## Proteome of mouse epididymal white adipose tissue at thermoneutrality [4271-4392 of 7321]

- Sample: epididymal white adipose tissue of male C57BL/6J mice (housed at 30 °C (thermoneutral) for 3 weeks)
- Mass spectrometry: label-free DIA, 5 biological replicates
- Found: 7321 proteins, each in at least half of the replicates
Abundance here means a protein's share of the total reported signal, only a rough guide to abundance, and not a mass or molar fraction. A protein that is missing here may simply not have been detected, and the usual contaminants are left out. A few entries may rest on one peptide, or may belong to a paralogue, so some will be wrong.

| rank | gene name | accession | protein name | amount (ppm) | found in |
| --- | --- | --- | --- | --- | --- |
| 4271 | Naa30 | Q8CES0 | N-alpha-acetyltransferase 30 | 12 | 5/5 |
| 4272 | Exo1 | Q9QZ11 | Exonuclease 1 | 12 | 5/5 |
| 4273 | Acbd5 | Q5XG73 | Acyl-CoA-binding domain-containing protein 5 | 12 | 5/5 |
| 4274 | Ppfibp2/Ppfibp1 | O35711 | Liprin-beta-2 | 12 | 4/5 |
| 4275 | Tor3a | Q9ER38 | Torsin-3A | 12 | 5/5 |
| 4276 | Nhp2 | Q9CRB2 | H/ACA ribonucleoprotein complex subunit 2 | 12 | 5/5 |
| 4277 | Cfap36 | Q8C6E0 | Cilia- and flagella-associated protein 36 | 12 | 5/5 |
| 4278 | Rab3il1 | Q8VDV3 | Guanine nucleotide exchange factor for Rab-3A | 12 | 5/5 |
| 4279 | Pi16 | Q9ET66 | Peptidase inhibitor 16 | 12 | 5/5 |
| 4280 | Cystm1 | Q8K353 | Cysteine-rich and transmembrane domain-containing protein 1 | 12 | 5/5 |
| 4281 | Heatr3 | Q8BQM4 | HEAT repeat-containing protein 3 | 12 | 5/5 |
| 4282 | Ivns1abp | Q920Q8 | Influenza virus NS1A-binding protein homolog | 12 | 5/5 |
| 4283 | Rnf123 | Q5XPI3 | E3 ubiquitin-protein ligase RNF123 | 12 | 5/5 |
| 4284 | Plxna1 | P70206 | Plexin-A1 | 12 | 5/5 |
| 4285 | Eif2ak2 | Q03963 | Interferon-induced, double-stranded RNA-activated protein kinase | 12 | 5/5 |
| 4286 | Dpp9 | Q8BVG4 | Dipeptidyl peptidase 9 | 12 | 5/5 |
| 4287 | Bri3bp | Q8BXV2 | BRI3-binding protein | 12 | 5/5 |
| 4288 | Eml1 | Q05BC3 | Echinoderm microtubule-associated protein-like 1 | 12 | 5/5 |
| 4289 | Usp39 | Q3TIX9 | Ubiquitin carboxyl-terminal hydrolase 39 | 12 | 5/5 |
| 4290 | Clasp2 | Q8BRT1 | CLIP-associating protein 2 | 12 | 5/5 |
| 4291 | Znrd2 | P56873 | Protein ZNRD2 | 12 | 5/5 |
| 4292 | Rdh7 | O88451 | Retinol dehydrogenase 7 | 12 | 5/5 |
| 4293 | Scyl3 | Q9DBQ7 | Protein-associating with the carboxyl-terminal domain of ezrin | 12 | 5/5 |
| 4294 | Ythdf3 | Q8BYK6 | YTH domain-containing family protein 3 | 12 | 5/5 |
| 4295 | Pnpla6 | Q3TRM4 | Patatin-like phospholipase domain-containing protein 6 | 12 | 5/5 |
| 4296 | Parn | Q8VDG3 | Poly(A)-specific ribonuclease PARN | 12 | 5/5 |
| 4297 | Zfr | O88532 | Zinc finger RNA-binding protein | 12 | 5/5 |
| 4298 | Smim20 | D3Z7Q2 | Small integral membrane protein 20 | 12 | 5/5 |
| 4299 | Ncbp1 | Q3UYV9 | Nuclear cap-binding protein subunit 1 | 12 | 5/5 |
| 4300 | Focad | A2AKG8 | Focadhesin | 12 | 5/5 |
| 4301 | Abhd4 | Q8VD66 | (Lyso)-N-acylphosphatidylethanolamine lipase | 12 | 5/5 |
| 4302 | Irf9 | Q61179 | Interferon regulatory factor 9 | 12 | 5/5 |
| 4303 | Ciao2a | Q9DCL2 | Cytosolic iron-sulfur assembly component 2A | 12 | 5/5 |
| 4304 | Wipf1 | Q8K1I7 | WAS/WASL-interacting protein family member 1 | 12 | 5/5 |
| 4305 | Snx7 | Q9CY18 | Sorting nexin-7 | 12 | 5/5 |
| 4306 | Homer3 | Q99JP6 | Homer protein homolog 3 | 12 | 5/5 |
| 4307 | Diablo | Q9JIQ3 | Diablo IAP-binding mitochondrial protein | 12 | 5/5 |
| 4308 | Smpdl3b | P58242 | Acid sphingomyelinase-like phosphodiesterase 3b | 12 | 5/5 |
| 4309 | Selenon | D3Z2R5 | Selenoprotein N | 12 | 5/5 |
| 4310 | Syk | P48025 | Tyrosine-protein kinase SYK | 12 | 5/5 |
| 4311 | Mrps16 | Q9CPX7 | Small ribosomal subunit protein bS16m | 12 | 5/5 |
| 4312 | Prkd2 | Q8BZ03 | Serine/threonine-protein kinase D2 | 12 | 5/5 |
| 4313 | Praf2 | Q9JIG8 | PRA1 family protein 2 | 12 | 5/5 |
| 4314 | Scyl2 | Q8CFE4 | SCY1-like protein 2 | 12 | 5/5 |
| 4315 | Exosc4 | Q921I9 | Exosome complex component RRP41 | 12 | 5/5 |
| 4316 | Cog3 | Q8CI04 | Conserved oligomeric Golgi complex subunit 3 | 12 | 5/5 |
| 4317 | Ccdc127 | Q3TC33 | Coiled-coil domain-containing protein 127 | 12 | 5/5 |
| 4318 | Tmed3 | Q78IS1 | Transmembrane emp24 domain-containing protein 3 | 12 | 5/5 |
| 4319 | Chrne | P20782 | Acetylcholine receptor subunit epsilon | 12 | 5/5 |
| 4320 | Pde3a | Q9Z0X4 | cGMP-inhibited 3',5'-cyclic phosphodiesterase 3A | 12 | 5/5 |
| 4321 | Pum1 | Q80U78 | Pumilio homolog 1 | 12 | 5/5 |
| 4322 | Exosc6 | Q8BTW3 | Exosome complex component MTR3 | 12 | 5/5 |
| 4323 | Osbpl2 | Q8BX94 | Oxysterol-binding protein-related protein 2 | 12 | 5/5 |
| 4324 | Vasn | Q9CZT5 | Vasorin | 12 | 5/5 |
| 4325 | Znf326 | O88291 | DBIRD complex subunit ZNF326 | 12 | 5/5 |
| 4326 | Stard5 | Q9EPQ7 | StAR-related lipid transfer protein 5 | 12 | 5/5 |
| 4327 | Dok2 | O70469 | Docking protein 2 | 12 | 5/5 |
| 4328 | Bloc1s5 | Q8R015 | Biogenesis of lysosome-related organelles complex 1 subunit 5 | 12 | 5/5 |
| 4329 | Man2a2 | Q8BRK9 | Alpha-mannosidase 2x | 12 | 5/5 |
| 4330 | Smcr8 | Q3UMB5 | Guanine nucleotide exchange protein SMCR8 | 12 | 5/5 |
| 4331 | Ube3c | Q80U95 | Ubiquitin-protein ligase E3C | 12 | 5/5 |
| 4332 | Lmod1 | Q8BVA4 | Leiomodin-1 | 12 | 5/5 |
| 4333 | Nsun6 | Q7TS68 | tRNA (cytosine(72)-C(5))-methyltransferase NSUN6 | 12 | 5/5 |
| 4334 | Anapc4 | Q91W96 | Anaphase-promoting complex subunit 4 | 12 | 5/5 |
| 4335 | Cfap20 | Q8BTU1 | Cilia- and flagella-associated protein 20 | 12 | 5/5 |
| 4336 | Ctdsp1 | P58466 | Carboxy-terminal domain RNA polymerase II polypeptide A small phosphatase 1 | 12 | 5/5 |
| 4337 | Exosc7 | Q9D0M0 | Exosome complex exonuclease RRP42 | 12 | 5/5 |
| 4338 | Qprt | Q91X91 | Nicotinate-nucleotide pyrophosphorylase [carboxylating] | 12 | 5/5 |
| 4339 | Mad2l1 | Q9Z1B5 | Mitotic spindle assembly checkpoint protein MAD2A | 12 | 5/5 |
| 4340 | Exoc1 | Q8R3S6 | Exocyst complex component 1 | 12 | 5/5 |
| 4341 | Urah | Q9CRB3 | 5-hydroxyisourate hydrolase | 12 | 5/5 |
| 4342 | Trir | Q9D735 | Telomerase RNA component interacting RNase | 12 | 5/5 |
| 4343 | Ttc4 | Q8R3H9 | Tetratricopeptide repeat protein 4 | 12 | 5/5 |
| 4344 | Pdp1 | Q3UV70 | [Pyruvate dehydrogenase [acetyl-transferring]]-phosphatase 1, mitochondrial | 12 | 5/5 |
| 4345 | Txlng | Q8BHN1 | Gamma-taxilin | 12 | 5/5 |
| 4346 | Nelfcd | Q922L6 | Negative elongation factor D | 12 | 5/5 |
| 4347 | Cyp2c29 | Q64458 | Cytochrome P450 2C29 | 12 | 4/5 |
| 4348 | Bcl2l1 | Q64373 | Bcl-2-like protein 1 | 12 | 5/5 |
| 4349 | Srp54 | P14576 | Signal recognition particle subunit SRP54 | 12 | 5/5 |
| 4350 | Notch2 | O35516 | Neurogenic locus notch homolog protein 2 | 12 | 5/5 |
| 4351 | Tle3 | Q08122 | Transducin-like enhancer protein 3 | 12 | 5/5 |
| 4352 | Mrpl3 | Q99N95 | Large ribosomal subunit protein uL3m | 12 | 5/5 |
| 4353 | Neu1 | O35657 | Sialidase-1 | 12 | 5/5 |
| 4354 | Alg10b | Q3UGP8 | Dol-P-Glc:Glc(2)Man(9)GlcNAc(2)-PP-Dol alpha-1,2-glucosyltransferase | 12 | 5/5 |
| 4355 | Tmem222 | Q8BVA2 | Transmembrane protein 222 | 12 | 5/5 |
| 4356 | Slc25a23 | Q6GQS1 | Mitochondrial adenyl nucleotide antiporter SLC25A23 | 12 | 5/5 |
| 4357 | Mpdz | Q8VBX6 | Multiple PDZ domain protein | 12 | 5/5 |
| 4358 | Plek | Q9JHK5 | Pleckstrin | 12 | 5/5 |
| 4359 | Parp1 | P11103 | Poly [ADP-ribose] polymerase 1 | 12 | 5/5 |
| 4360 | Rin3 | P59729 | Ras and Rab interactor 3 | 12 | 5/5 |
| 4361 | Pgm2l1 | Q8CAA7 | Glucose 1,6-bisphosphate synthase | 12 | 5/5 |
| 4362 | Heg1 | E9Q7X6 | Protein HEG homolog 1 | 12 | 5/5 |
| 4363 | Rilpl2/Rilpl1 | Q99LE1 | RILP-like protein 2 | 12 | 5/5 |
| 4364 | Eif4g3 | Q80XI3 | Eukaryotic translation initiation factor 4 gamma 3 | 12 | 5/5 |
| 4365 | Aqr | Q8CFQ3 | RNA helicase aquarius | 12 | 5/5 |
| 4366 | Pals1 | Q9JLB2 | Protein PALS1 | 12 | 5/5 |
| 4367 | Stat2 | Q9WVL2 | Signal transducer and activator of transcription 2 | 12 | 5/5 |
| 4368 | Lrch3 | Q8BVU0 | DISP complex protein LRCH3 | 12 | 5/5 |
| 4369 | Plekhm2 | Q80TQ5 | Pleckstrin homology domain-containing family M member 2 | 12 | 5/5 |
| 4370 | Coq4 | Q8BGB8 | Ubiquinone biosynthesis protein COQ4 homolog, mitochondrial | 12 | 5/5 |
| 4371 | Ago3/Ago2/Ago1 | Q8CJF9 | Protein argonaute-3 | 12 | 5/5 |
| 4372 | Trim21 | Q62191 | E3 ubiquitin-protein ligase TRIM21 | 12 | 5/5 |
| 4373 | Pi4k2a | Q2TBE6 | Phosphatidylinositol 4-kinase type 2-alpha | 12 | 5/5 |
| 4374 | Aadac | Q99PG0 | Arylacetamide deacetylase | 12 | 5/5 |
| 4375 | Ranbp9 | P69566 | Ran-binding protein 9 | 12 | 5/5 |
| 4376 | Ago1 | Q8CJG1 | Protein argonaute-1 | 12 | 5/5 |
| 4377 | Rab6b | P61294 | Ras-related protein Rab-6B | 12 | 5/5 |
| 4378 | Rnf14 | Q9JI90 | E3 ubiquitin-protein ligase RNF14 | 12 | 5/5 |
| 4379 | Fhl5 | Q9WTX7 | Four and a half LIM domains protein 5 | 12 | 5/5 |
| 4380 | Gmpr | Q9DCZ1 | GMP reductase 1 | 12 | 5/5 |
| 4381 | Oxnad1 | Q8VE38 | Oxidoreductase NAD-binding domain-containing protein 1 | 12 | 5/5 |
| 4382 | B4galt5 | Q9JMK0 | Beta-1,4-galactosyltransferase 5 | 12 | 4/5 |
| 4383 | Tmod2 | Q9JKK7 | Tropomodulin-2 | 12 | 5/5 |
| 4384 | Pla2g6 | P97819 | 85/88 kDa calcium-independent phospholipase A2 | 12 | 5/5 |
| 4385 | Hemk2 | Q6SKR2 | Methyltransferase HEMK2 | 12 | 5/5 |
| 4386 | Mrps23 | Q8VE22 | Small ribosomal subunit protein mS23 | 12 | 5/5 |
| 4387 | Usp8 | Q80U87 | Ubiquitin carboxyl-terminal hydrolase 8 | 12 | 5/5 |
| 4388 | Vcpip1 | Q8CDG3 | Deubiquitinating protein VCPIP1 | 12 | 5/5 |
| 4389 | Rad50 | P70388 | DNA repair protein RAD50 | 12 | 5/5 |
| 4390 | Alg13 | Q9D8C3 | UDP-N-acetylglucosamine transferase subunit ALG13 | 12 | 5/5 |
| 4391 | Sart1 | Q9Z315 | U4/U6.U5 tri-snRNP-associated protein 1 | 12 | 5/5 |
| 4392 | Rusf1 | Q91W34 | RUS family member 1 | 12 | 5/5 |